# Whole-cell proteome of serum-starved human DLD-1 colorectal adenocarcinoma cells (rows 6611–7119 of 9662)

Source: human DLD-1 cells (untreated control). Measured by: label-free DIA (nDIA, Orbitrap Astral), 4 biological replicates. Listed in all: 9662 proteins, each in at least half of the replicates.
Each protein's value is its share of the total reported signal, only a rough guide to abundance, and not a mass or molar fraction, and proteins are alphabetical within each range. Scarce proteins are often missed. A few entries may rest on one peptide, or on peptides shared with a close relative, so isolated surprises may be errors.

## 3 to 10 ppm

| gene | description |
| --- | --- |
| ABCD1 | ATP-binding cassette sub-family D member 1 |
| ABHD5 | 1-acylglycerol-3-phosphate O-acyltransferase ABHD5 |
| ABL1 | Tyrosine-protein kinase ABL1 |
| ACAD10 | Acyl-CoA dehydrogenase family member 10 |
| ACAD11 | Acyl-CoA dehydrogenase family member 11 |
| ACE | Angiotensin-converting enzyme |
| ACP3 | Prostatic acid phosphatase |
| ACP6 | Lysophosphatidic acid phosphatase type 6 |
| ADAT3 | Probable inactive tRNA-specific adenosine deaminase-like protein 3 |
| AFAP1 | Actin filament-associated protein 1 |
| AGA | N(4)-(beta-N-acetylglucosaminyl)-L-asparaginase |
| AIF1L | Allograft inflammatory factor 1-like |
| AKAP11 | A-kinase anchor protein 11 |
| ALAS1 | 5-aminolevulinate synthase, non-specific, mitochondrial |
| ALG13 | UDP-N-acetylglucosamine transferase subunit ALG13 |
| ALKBH4 | Alpha-ketoglutarate-dependent dioxygenase alkB homolog 4 |
| ALKBH7 | Alpha-ketoglutarate-dependent dioxygenase alkB homolog 7, mitochondrial |
| ALKBH8 | tRNA (carboxymethyluridine(34)-5-O)-methyltransferase ALKBH8 |
| ANKRD13D | Ankyrin repeat domain-containing protein 13D |
| ANKRD49 | Ankyrin repeat domain-containing protein 49 |
| ANKRD50 | Ankyrin repeat domain-containing protein 50 |
| AP4M1 | AP-4 complex subunit mu-1 |
| AREG | Amphiregulin |
| ARHGAP11A | Rho GTPase-activating protein 11A |
| ARHGAP21 | Rho GTPase-activating protein 21 |
| ARHGAP28 | Rho GTPase-activating protein 28 |
| ARHGEF17 | Rho guanine nucleotide exchange factor 17 |
| ARLN | Sarcoplasmic/endoplasmic reticulum calcium ATPase regulator ARLN |
| ARMC5 | Armadillo repeat-containing protein 5 |
| ARMC9 | LisH domain-containing protein ARMC9 |
| ARNT | Aryl hydrocarbon receptor nuclear translocator |
| ARSB | Arylsulfatase B |
| ASB1 | Ankyrin repeat and SOCS box protein 1 |
| ASB6 | Ankyrin repeat and SOCS box protein 6 |
| ASB9 | Ankyrin repeat and SOCS box protein 9 |
| ATAD5 | ATPase family AAA domain-containing protein 5 |
| ATF6B | Cyclic AMP-dependent transcription factor ATF-6 beta |
| ATG2B | Autophagy-related protein 2 homolog B |
| ATG4A | Cysteine protease ATG4A |
| ATN1 | Atrophin-1 |
| ATP11C | Phospholipid-transporting ATPase IG |
| ATP13A3 | Polyamine-transporting ATPase 13A3 |
| ATP2C2 | Calcium-transporting ATPase type 2C member 2 |
| ATP6V1C2 | V-type proton ATPase subunit C 2 |
| ATP9A | Probable phospholipid-transporting ATPase IIA |
| ATXN1 | Ataxin-1 |
| BACH1 | Transcription regulator protein BACH1 |
| BANP | Protein BANP |
| BCAR3 | Breast cancer anti-estrogen resistance protein 3 |
| BIRC2 | Baculoviral IAP repeat-containing protein 2 |
| BORCS8 | BLOC-1-related complex subunit 8 |
| BPHL | Serine hydrolase BPHL |
| BRCA2 | Breast cancer type 2 susceptibility protein |
| BRPF3 | Bromodomain and PHD finger-containing protein 3 |
| BRWD3 | Bromodomain and WD repeat-containing protein 3 |
| BTBD10 | BTB/POZ domain-containing protein 10 |
| BUB1 | Mitotic checkpoint serine/threonine-protein kinase BUB1 |
| C4orf33 | UPF0462 protein C4orf33 |
| C5orf24 | UPF0461 protein C5orf24 |
| C6orf120 | UPF0669 protein C6orf120 |
| C6orf136 | Uncharacterized protein C6orf136 |
| C7orf25 | UPF0415 protein C7orf25 |
| CAMK1D | Calcium/calmodulin-dependent protein kinase type 1D |
| CAMK4 | Calcium/calmodulin-dependent protein kinase type IV |
| CASP9 | Caspase-9 |
| CBLB | E3 ubiquitin-protein ligase CBL-B |
| CBX6 | Chromobox protein homolog 6 |
| CCDC88C | Protein Daple |
| CCM2 | Cerebral cavernous malformations 2 protein |
| CCNG1 | Cyclin-G1 |
| CCNL2 | Cyclin-L2 |
| CDC42SE1 | CDC42 small effector protein 1 |
| CDCA7L | Cell division cycle-associated 7-like protein |
| CDK10 | Cyclin-dependent kinase 10 |
| CDK5RAP2 | CDK5 regulatory subunit-associated protein 2 |
| CDKN1B | Cyclin-dependent kinase inhibitor 1B |
| CDKN2A | Cyclin-dependent kinase inhibitor 2A |
| CDS1 | Phosphatidate cytidylyltransferase 1 |
| CEBPZOS | Protein CEBPZOS |
| CEMIP | Cell migration-inducing and hyaluronan-binding protein |
| CENPE | Centromere-associated protein E |
| CENPL | Centromere protein L |
| CENPN | Centromere protein N |
| CEP350 | Centrosome-associated protein 350 |
| CFAP36 | Cilia- and flagella-associated protein 36 |
| CFHR1 | Complement factor H-related protein 1 |
| CGAS | Cyclic GMP-AMP synthase |
| CHDH | Choline dehydrogenase, mitochondrial |
| CHKA | Choline kinase alpha |
| CLASRP | CLK4-associating serine/arginine rich protein |
| CLSTN1 | Calsyntenin-1 |
| CNEP1R1 | Nuclear envelope phosphatase-regulatory subunit 1 |
| CNOT8 | CCR4-NOT transcription complex subunit 8 |
| CNTLN | Centlein |
| CNTNAP1 | Contactin-associated protein 1 |
| COQ10B | Coenzyme Q-binding protein COQ10 homolog B, mitochondrial |
| CPA4 | Carboxypeptidase A4 |
| CRACR2A | EF-hand calcium-binding domain-containing protein 4B |
| CRADD | Death domain-containing protein CRADD |
| CTDSPL | CTD small phosphatase-like protein |
| CYB5R4 | Cytochrome b5 reductase 4 |
| CYSTM1 | Cysteine-rich and transmembrane domain-containing protein 1 |
| DAB2 | Disabled homolog 2 |
| DAB2IP | Disabled homolog 2-interacting protein |
| DCAF5 | DDB1- and CUL4-associated factor 5 |
| DDX12P | Putative ATP-dependent DNA helicase DDX12 |
| DENND1A | DENN domain-containing protein 1A |
| DENND2B | DENN domain-containing protein 2B |
| DENND4B | DENN domain-containing protein 4B |
| DGKA | Diacylglycerol kinase alpha |
| DGKE | Diacylglycerol kinase epsilon |
| DHDDS | Dehydrodolichyl diphosphate synthase complex subunit DHDDS |
| DHRS13 | Dehydrogenase/reductase SDR family member 13 |
| DHX32 | Putative pre-mRNA-splicing factor ATP-dependent RNA helicase DHX32 |
| DMGDH | Dimethylglycine dehydrogenase, mitochondrial |
| DMXL2 | DmX-like protein 2 |
| DNAH11 | Dynein axonemal heavy chain 11 |
| DNAJB2 | DnaJ homolog subfamily B member 2 |
| DOLPP1 | Dolichyldiphosphatase 1 |
| DTNA | Dystrobrevin alpha |
| DXO | Decapping and exoribonuclease protein |
| E2F5 | Transcription factor E2F5 |
| E2F6 | Transcription factor E2F6 |
| EIF4EBP2 | Eukaryotic translation initiation factor 4E-binding protein 2 |
| ENGASE | Cytosolic endo-beta-N-acetylglucosaminidase |
| EPB41L4B | Band 4.1-like protein 4B |
| EPC2 | Enhancer of polycomb homolog 2 |
| EPHB3 | Ephrin type-B receptor 3 |
| ERBB3 | Receptor tyrosine-protein kinase erbB-3 |
| ERVK3-1 | Endogenous retrovirus group K3 member 1 |
| ESPL1 | Separin |
| ETFRF1 | Electron transfer flavoprotein regulatory factor 1 |
| ETV6 | Transcription factor ETV6 |
| EVI5 | Ecotropic viral integration site 5 protein homolog |
| EXO1 | Exonuclease 1 |
| EXPH5 | Exophilin-5 |
| EXTL2 | Exostosin-like 2 |
| F2RL1 | Proteinase-activated receptor 2 |
| FAM120C | Constitutive coactivator of PPAR-gamma-like protein 2 |
| FAM168A | Protein FAM168A |
| FAM76B | Protein FAM76B |
| FBH1 | F-box DNA helicase 1 |
| FBXL19 | F-box/LRR-repeat protein 19 |
| FBXL20 | F-box/LRR-repeat protein 20 |
| FBXO45 | F-box/SPRY domain-containing protein 1 |
| FBXW11 | F-box/WD repeat-containing protein 11 |
| FEM1B | Protein fem-1 homolog B |
| FERRY3 | Ferry endosomal RAB5 effector complex subunit 3 |
| FGFBP1 | Fibroblast growth factor-binding protein 1 |
| FHIT | Bis(5'-adenosyl)-triphosphatase |
| FIRRM | FIGNL1-interacting regulator of recombination and mitosis |
| FKBPL | FK506-binding protein-like |
| FMNL3 | Formin-like protein 3 |
| FOXQ1 | Forkhead box protein Q1 |
| FRAS1 | Extracellular matrix organizing protein FRAS1 |
| FRMD5 | FERM domain-containing protein 5 |
| FRRS1 | Ferric-chelate reductase 1 |
| FYN | Tyrosine-protein kinase Fyn |
| GAB1 | GRB2-associated-binding protein 1 |
| GALNS | N-acetylgalactosamine-6-sulfatase |
| GAMT | Guanidinoacetate N-methyltransferase |
| GAS2L1 | GAS2-like protein 1 |
| GATAD1 | GATA zinc finger domain-containing protein 1 |
| GFER | FAD-linked sulfhydryl oxidase ALR |
| GMNN | Geminin |
| GPATCH1 | G patch domain-containing protein 1 |
| GPBP1L1 | Vasculin-like protein 1 |
| GPN2 | GPN-loop GTPase 2 |
| GRK3 | G protein-coupled receptor kinase 3 |
| GTF2H5 | General transcription factor IIH subunit 5 |
| GZF1 | GDNF-inducible zinc finger protein 1 |
| HDAC4 | Histone deacetylase 4 |
| HDAC5 | Histone deacetylase 5 |
| HEATR5A | HEAT repeat-containing protein 5A |
| HEMK2 | Methyltransferase HEMK2 |
| HERPUD1 | Homocysteine-responsive endoplasmic reticulum-resident ubiquitin-like domain member 1 protein |
| HFE | Hereditary hemochromatosis protein |
| HIGD2A | HIG1 domain family member 2A, mitochondrial |
| HLTF | Helicase-like transcription factor |
| HMG20B | SWI/SNF-related matrix-associated actin-dependent regulator of chromatin subfamily E member 1-related |
| HMGCR | 3-hydroxy-3-methylglutaryl-coenzyme A reductase |
| HMGN2 | Non-histone chromosomal protein HMG-17 |
| HSP90AA4P | Putative heat shock protein HSP 90-alpha A4 |
| HSPA6 | Heat shock 70 kDa protein 6 |
| HTD2 | Hydroxyacyl-thioester dehydratase type 2, mitochondrial |
| HYCC1 | Hyccin |
| ICE2 | Little elongation complex subunit 2 |
| IDUA | Alpha-L-iduronidase |
| IFI30 | Gamma-interferon-inducible lysosomal thiol reductase |
| IFT122 | Intraflagellar transport protein 122 homolog |
| IL1RAP | Interleukin-1 receptor accessory protein |
| IL33 | Interleukin-33 |
| INSR | Insulin receptor |
| IP6K1 | Inositol hexakisphosphate kinase 1 |
| IQSEC1 | IQ motif and SEC7 domain-containing protein 1 |
| IQSEC2 | IQ motif and SEC7 domain-containing protein 2 |
| ISL2 | Insulin gene enhancer protein ISL-2 |
| ITPRIPL2 | Inositol 1,4,5-trisphosphate receptor-interacting protein-like 2 |
| JPH1 | Junctophilin-1 |
| KBTBD2 | Kelch repeat and BTB domain-containing protein 2 |
| KCTD3 | BTB/POZ domain-containing protein KCTD3 |
| KIF16B | Kinesin-like protein KIF16B |
| KIF18A | Kinesin-like protein KIF18A |
| KIF18B | Kinesin-like protein KIF18B |
| KIF28P | Kinesin-like protein KIF28P |
| KIT | Mast/stem cell growth factor receptor Kit |
| KLC3 | Kinesin light chain 3 |
| KLHL22 | Kelch-like protein 22 |
| KLHL25 | Kelch-like protein 25 |
| KLHL42 | Kelch-like protein 42 |
| KMT2C | Histone-lysine N-methyltransferase 2C |
| KRIT1 | Krev interaction trapped protein 1 |
| KRT2 | Keratin, type II cytoskeletal 2 epidermal |
| KRT27 | Keratin, type I cytoskeletal 27 |
| KXD1 | KxDL motif-containing protein 1 |
| KYAT1 | Kynurenine--oxoglutarate transaminase 1 |
| L3MBTL3 | Lethal(3)malignant brain tumor-like protein 3 |
| LCMT2 | tRNA wybutosine-synthesizing protein 4 |
| LIPH | Lipase member H |
| LMBRD2 | G-protein coupled receptor-associated protein LMBRD2 |
| LNX1 | E3 ubiquitin-protein ligase LNX |
| LPIN2 | Phosphatidate phosphatase LPIN2 |
| LPIN3 | Phosphatidate phosphatase LPIN3 |
| LRATD2 | Protein LRATD2 |
| LRP10 | Low-density lipoprotein receptor-related protein 10 |
| LRP8 | Low-density lipoprotein receptor-related protein 8 |
| LRR1 | Leucine-rich repeat protein 1 |
| LRRC8C | Volume-regulated anion channel subunit LRRC8C |
| LYSMD1 | LysM and putative peptidoglycan-binding domain-containing protein 1 |
| MAD2L1BP | MAD2L1-binding protein |
| MAFG | Transcription factor MafG |
| MAGED1 | Melanoma-associated antigen D1 |
| MAN2A2 | Alpha-mannosidase 2x |
| MANBAL | Protein MANBAL |
| MANEAL | Glycoprotein endo-alpha-1,2-mannosidase-like protein |
| MAP3K1 | Mitogen-activated protein kinase kinase kinase 1 |
| MAPK7 | Mitogen-activated protein kinase 7 |
| MBIP | MAP3K12-binding inhibitory protein 1 |
| MBNL2 | Muscleblind-like protein 2 |
| MBTPS1 | Membrane-bound transcription factor site-1 protease |
| MBTPS2 | Membrane-bound transcription factor site-2 protease |
| MCUB | Calcium uniporter regulatory subunit MCUb, mitochondrial |
| MEF2D | Myocyte-specific enhancer factor 2D |
| METTL8 | tRNA N(3)-cytidine methyltransferase METTL8, mitochondrial |
| MFSD5 | Molybdate-anion transporter |
| MGAT5 | Alpha-1,6-mannosylglycoprotein 6-beta-N-acetylglucosaminyltransferase A |
| MICALL2 | MICAL-like protein 2 |
| MIEF1 | Mitochondrial dynamics protein MIEF1 |
| MKNK1 | MAP kinase-interacting serine/threonine-protein kinase 1 |
| MLX | Max-like protein X |
| MOB3A | MOB kinase activator 3A |
| MOCS1 | Molybdenum cofactor biosynthesis protein 1 |
| MRPL42 | Large ribosomal subunit protein mL42 |
| MRS2 | Magnesium transporter MRS2 homolog, mitochondrial |
| MTCL2 | Microtubule cross-linking factor 2 |
| MTF2 | Metal-response element-binding transcription factor 2 |
| MTFR2 | Mitochondrial fission regulator 2 |
| MTMR3 | Phosphatidylinositol-3,5-bisphosphate 3-phosphatase MTMR3 |
| MXD1 | Max dimerization protein 1 |
| MYSM1 | Deubiquitinase MYSM1 |
| NAAA | N-acylethanolamine-hydrolyzing acid amidase |
| NANP | N-acylneuraminate-9-phosphatase |
| NCOA2 | Nuclear receptor coactivator 2 |
| NDUFC1 | NADH dehydrogenase [ubiquinone] 1 subunit C1, mitochondrial |
| NEK1 | Serine/threonine-protein kinase Nek1 |
| NEK6 | Serine/threonine-protein kinase Nek6 |
| NEMP1 | Nuclear envelope integral membrane protein 1 |
| NEO1 | Neogenin |
| NFAT5 | Nuclear factor of activated T-cells 5 |
| NFXL1 | NF-X1-type zinc finger protein NFXL1 |
| NHEJ1 | Non-homologous end-joining factor 1 |
| NMRK1 | Nicotinamide riboside kinase 1 |
| NOMO1 | BOS complex subunit NOMO1 |
| NRBF2 | Nuclear receptor-binding factor 2 |
| NSUN3 | tRNA (cytosine(34)-C(5))-methyltransferase, mitochondrial |
| NUBPL | Iron-sulfur cluster transfer protein NUBPL |
| NUDT18 | 8-oxo-dGDP phosphatase NUDT18 |
| NXT2 | NTF2-related export protein 2 |
| OAF | Out at first protein homolog |
| OAS1 | 2'-5'-oligoadenylate synthase 1 |
| ODF2 | Outer dense fiber protein 2 |
| OGFRL1 | Opioid growth factor receptor-like protein 1 |
| OIP5 | Protein Mis18-beta |
| OPLAH | 5-oxoprolinase |
| OSTM1 | Osteopetrosis-associated transmembrane protein 1 |
| P2RX4 | P2X purinoceptor 4 |
| P3H4 | Endoplasmic reticulum protein SC65 |
| PAAT | ATPase PAAT |
| PABIR1 | PPP2R1A-PPP2R2A-interacting phosphatase regulator 1 |
| PAIP2B | Polyadenylate-binding protein-interacting protein 2B |
| PAK6 | Serine/threonine-protein kinase PAK 6 |
| PAQR5 | Membrane progestin receptor gamma |
| PARP10 | Protein mono-ADP-ribosyltransferase PARP10 |
| PARP16 | Protein mono-ADP-ribosyltransferase PARP16 |
| PAXIP1 | PAX-interacting protein 1 |
| PCGF2 | Polycomb group RING finger protein 2 |
| PCNX3 | Pecanex-like protein 3 |
| PCTP | Phosphatidylcholine transfer protein |
| PDCD7 | Programmed cell death protein 7 |
| PDE5A | cGMP-specific 3',5'-cyclic phosphodiesterase |
| PELI2 | E3 ubiquitin-protein ligase pellino homolog 2 |
| PEX7 | Peroxisomal targeting signal 2 receptor |
| PHAF1 | Phagosome assembly factor 1 |
| PHF19 | PHD finger protein 19 |
| PHLPP1 | PH domain leucine-rich repeat-containing protein phosphatase 1 |
| PHYH | Phytanoyl-CoA dioxygenase, peroxisomal |
| PIAS3 | E3 SUMO-protein ligase PIAS3 |
| PIK3CA | Phosphatidylinositol 4,5-bisphosphate 3-kinase catalytic subunit alpha isoform |
| PIP4P2 | Type 2 phosphatidylinositol 4,5-bisphosphate 4-phosphatase |
| PIPSL | Putative PIP5K1A and PSMD4-like protein |
| PKNOX1 | Homeobox protein PKNOX1 |
| PLEKHA2 | Pleckstrin homology domain-containing family A member 2 |
| PLEKHM1 | Pleckstrin homology domain-containing family M member 1 |
| PLPP6 | Polyisoprenoid diphosphate/phosphate phosphohydrolase PLPP6 |
| POGLUT2 | Protein O-glucosyltransferase 2 |
| POTEI | POTE ankyrin domain family member I |
| PPFIA4 | Liprin-alpha-4 |
| PPM1H | Protein phosphatase 1H |
| PPP1R13B | Apoptosis-stimulating of p53 protein 1 |
| PPP1R14C | Protein phosphatase 1 regulatory subunit 14C |
| PRKAR1B | cAMP-dependent protein kinase type I-beta regulatory subunit |
| PRKCZ | Protein kinase C zeta type |
| PROM1 | Prominin-1 |
| PRR14L | Protein PRR14L |
| PRR36 | Proline-rich protein 36 |
| PRXL2C | Peroxiredoxin-like 2C |
| PSEN1 | Presenilin-1 |
| PSMC3IP | Homologous-pairing protein 2 homolog |
| PTK6 | Protein-tyrosine kinase 6 |
| PTPN13 | Tyrosine-protein phosphatase non-receptor type 13 |
| QSER1 | Glutamine and serine-rich protein 1 |
| R3HCC1 | R3H and coiled-coil domain-containing protein 1 |
| RAB11FIP5 | Rab11 family-interacting protein 5 |
| RAB30 | Ras-related protein Rab-30 |
| RAB5IF | GEL complex subunit OPTI |
| RAD17 | Cell cycle checkpoint protein RAD17 |
| RAD54B | DNA repair and recombination protein RAD54B |
| RAPGEF1 | Rap guanine nucleotide exchange factor 1 |
| RASSF5 | Ras association domain-containing protein 5 |
| RASSF7 | Ras association domain-containing protein 7 |
| RB1CC1 | RB1-inducible coiled-coil protein 1 |
| RBBP8 | DNA endonuclease RBBP8 |
| RBL1 | Retinoblastoma-like protein 1 |
| RBM23 | Probable RNA-binding protein 23 |
| RBM41 | RNA-binding protein 41 |
| RBSN | Rabenosyn-5 |
| RELB | Transcription factor RelB |
| RHBDD1 | Rhomboid-related protein 4 |
| RIC1 | Guanine nucleotide exchange factor subunit RIC1 |
| RNF113B | RING finger protein 113B |
| RNF149 | E3 ubiquitin-protein ligase RNF149 |
| RNF169 | E3 ubiquitin-protein ligase RNF169 |
| RNF41 | E3 ubiquitin-protein ligase NRDP1 |
| RPEL1 | Ribulose-phosphate 3-epimerase-like protein 1 |
| RPL26L1 | Ribosomal protein uL24-like |
| RPP21 | Ribonuclease P protein subunit p21 |
| RPS6KA5 | Ribosomal protein S6 kinase alpha-5 |
| RRAGA | Ras-related GTP-binding protein A |
| RUSC1 | AP-4 complex accessory subunit RUSC1 |
| RXYLT1 | Ribitol-5-phosphate xylosyltransferase 1 |
| SBF2 | Myotubularin-related protein 13 |
| SCAP | Sterol regulatory element-binding protein cleavage-activating protein |
| SDCBP2 | Syntenin-2 |
| SDR16C5 | Epidermal retinol dehydrogenase 2 |
| SEMA4B | Semaphorin-4B |
| SEMA5A | Semaphorin-5A |
| SENP1 | Sentrin-specific protease 1 |
| SEPSECS | O-phosphoseryl-tRNA(Sec) selenium transferase |
| SERINC5 | Serine incorporator 5 |
| SETMAR | Histone-lysine N-methyltransferase SETMAR |
| SFXN5 | Sideroflexin-5 |
| SGO2 | Shugoshin 2 |
| SH3RF1 | E3 ubiquitin-protein ligase SH3RF1 |
| SHB | SH2 domain-containing adapter protein B |
| SHROOM1 | Protein Shroom1 |
| SIAE | Sialate O-acetylesterase |
| SLC11A2 | Natural resistance-associated macrophage protein 2 |
| SLC25A16 | Solute carrier family 25 member 16 |
| SLC36A4 | Neutral amino acid uniporter 4 |
| SLC37A3 | Sugar phosphate exchanger 3 |
| SLC38A10 | Solute carrier family 38 member 10 |
| SLC39A11 | Zinc transporter ZIP11 |
| SLC8B1 | Mitochondrial sodium/calcium exchanger protein |
| SMG7 | Nonsense-mediated mRNA decay factor SMG7 |
| SMIM22 | Small integral membrane protein 22 |
| SMIM26 | Small integral membrane protein 26 |
| SMIM7 | Small integral membrane protein 7 |
| SMPDL3A | Cyclic GMP-AMP phosphodiesterase SMPDL3A |
| SMUG1 | Single-strand selective monofunctional uracil DNA glycosylase |
| SNAP47 | Synaptosomal-associated protein 47 |
| SNRK | SNF-related serine/threonine-protein kinase |
| SNUPN | Snurportin-1 |
| SNX19 | Sorting nexin-19 |
| SNX25 | Sorting nexin-25 |
| SOCS6 | Suppressor of cytokine signaling 6 |
| SORBS1 | Sorbin and SH3 domain-containing protein 1 |
| SP1 | Transcription factor Sp1 |
| SP2 | Transcription factor Sp2 |
| SPRY4 | Protein sprouty homolog 4 |
| STEAP2 | Metalloreductase STEAP2 |
| STIM2 | Stromal interaction molecule 2 |
| STN1 | CST complex subunit STN1 |
| STRIP2 | Striatin-interacting protein 2 |
| STS | Steryl-sulfatase |
| STYX | Serine/threonine/tyrosine-interacting protein |
| SUFU | Suppressor of fused homolog |
| SUV39H2 | Histone-lysine N-methyltransferase SUV39H2 |
| SYNE3 | Nesprin-3 |
| SYTL4 | Synaptotagmin-like protein 4 |
| TADA1 | Transcriptional adapter 1 |
| TAF1C | TATA box-binding protein-associated factor RNA polymerase I subunit C |
| TAF5L | TAF5-like RNA polymerase II p300/CBP-associated factor-associated factor 65 kDa subunit 5L |
| TAPT1 | Transmembrane anterior posterior transformation protein 1 homolog |
| TBX2 | T-box transcription factor TBX2 |
| TCEAL1 | Transcription elongation factor A protein-like 1 |
| TCF7L2 | Transcription factor 7-like 2 |
| TECPR1 | Tectonin beta-propeller repeat-containing protein 1 |
| TEP1 | Telomerase protein component 1 |
| TEX30 | Testis-expressed protein 30 |
| TGFB1 | Transforming growth factor beta-1 proprotein |
| TGFB1I1 | Transforming growth factor beta-1-induced transcript 1 protein |
| THAP12 | 52 kDa repressor of the inhibitor of the protein kinase |
| TIFA | TRAF-interacting protein with FHA domain-containing protein A |
| TIGD2 | Tigger transposable element-derived protein 2 |
| TIMM17A | Mitochondrial import inner membrane translocase subunit Tim17-A |
| TIMP2 | Metalloproteinase inhibitor 2 |
| TLCD1 | TLC domain-containing protein 1 |
| TLCD3A | TLC domain-containing protein 3A |
| TLE5 | TLE family member 5 |
| TLR2 | Toll-like receptor 2 |
| TLR3 | Toll-like receptor 3 |
| TM7SF2 | Delta(14)-sterol reductase TM7SF2 |
| TMC6 | Transmembrane channel-like protein 6 |
| TMCO3 | Transmembrane and coiled-coil domain-containing protein 3 |
| TMEM102 | Transmembrane protein 102 |
| TMEM132A | Transmembrane protein 132A |
| TMEM164 | Transmembrane protein 164 |
| TMEM238 | Transmembrane protein 238 |
| TMEM38B | Trimeric intracellular cation channel type B |
| TNFRSF12A | Tumor necrosis factor receptor superfamily member 12A |
| TNKS | Poly [ADP-ribose] polymerase tankyrase-1 |
| TNRC6C | Trinucleotide repeat-containing gene 6C protein |
| TNS2 | Tensin-2 |
| TPCN1 | Two pore channel protein 1 |
| TRAF4 | TNF receptor-associated factor 4 |
| TRAFD1 | TRAF-type zinc finger domain-containing protein 1 |
| TRAM2 | Translocating chain-associated membrane protein 2 |
| TRAPPC10 | Trafficking protein particle complex subunit 10 |
| TRIM59 | Tripartite motif-containing protein 59 |
| TRIM65 | E3 ubiquitin-protein ligase TRIM65 |
| TRPC4AP | Short transient receptor potential channel 4-associated protein |
| TRPT1 | tRNA 2'-phosphotransferase 1 |
| TSC1 | Hamartin |
| TSKU | Tsukushi |
| TTC33 | Tetratricopeptide repeat protein 33 |
| TTC39C | Tetratricopeptide repeat protein 39C |
| TTC9 | Tetratricopeptide repeat protein 9A |
| TTF1 | Transcription termination factor 1 |
| TTN | Titin |
| TXNRD3 | Thioredoxin reductase 3 |
| TYK2 | Non-receptor tyrosine-protein kinase TYK2 |
| UBE3B | Ubiquitin-protein ligase E3B |
| UBTD2 | Ubiquitin domain-containing protein 2 |
| UBXN8 | UBX domain-containing protein 8 |
| UNC119 | Protein unc-119 homolog A |
| USP1 | Ubiquitin carboxyl-terminal hydrolase 1 |
| USP33 | Ubiquitin carboxyl-terminal hydrolase 33 |
| USP42 | Ubiquitin carboxyl-terminal hydrolase 42 |
| USP46 | Ubiquitin carboxyl-terminal hydrolase 46 |
| UVRAG | UV radiation resistance-associated gene protein |
| VCF1 | Protein VCF1 |
| VDR | Vitamin D3 receptor |
| VEZT | Vezatin |
| VGLL4 | Transcription cofactor vestigial-like protein 4 |
| VHL | von Hippel-Lindau disease tumor suppressor |
| VILL | Villin-like protein |
| WASHC2C | WASH complex subunit 2C |
| WDR54 | WD repeat-containing protein 54 |
| WDR5B | WD repeat-containing protein 5B |
| WRAP73 | WD repeat-containing protein WRAP73 |
| XPR1 | Solute carrier family 53 member 1 |
| XYLB | Xylulose kinase |
| YAE1 | Protein YAE1 homolog |
| YAF2 | YY1-associated factor 2 |
| ZBTB2 | Zinc finger and BTB domain-containing protein 2 |
| ZBTB21 | Zinc finger and BTB domain-containing protein 21 |
| ZBTB33 | Transcriptional regulator Kaiso |
| ZBTB7A | Zinc finger and BTB domain-containing protein 7A |
| ZBTB7B | Zinc finger and BTB domain-containing protein 7B |
| ZCCHC10 | Zinc finger CCHC domain-containing protein 10 |
| ZCCHC17 | Zinc finger CCHC domain-containing protein 17 |
| ZCCHC4 | rRNA N(6)-adenosine-methyltransferase ZCCHC4 |
| ZDHHC17 | Palmitoyltransferase ZDHHC17 |
| ZFAND1 | AN1-type zinc finger protein 1 |
| ZFAND2B | AN1-type zinc finger protein 2B |
| ZFHX3 | Zinc finger homeobox protein 3 |
| ZFP36L1 | mRNA decay activator protein ZFP36L1 |
| ZFP36L2 | mRNA decay activator protein ZFP36L2 |
| ZMAT5 | Zinc finger matrin-type protein 5 |
| ZNF106 | Zinc finger protein 106 |
| ZNF277 | Zinc finger protein 277 |
| ZNF280D | Zinc finger protein 280D |
| ZNF451 | E3 SUMO-protein ligase ZNF451 |
| ZNF511 | Zinc finger protein 511 |
| ZNF512B | Zinc finger protein 512B |
| ZNF524 | Zinc finger protein 524 |
| ZNF703 | Zinc finger protein 703 |
| ZNF92 | Zinc finger protein 92 |
| ZSWIM7 | Zinc finger SWIM domain-containing protein 7 |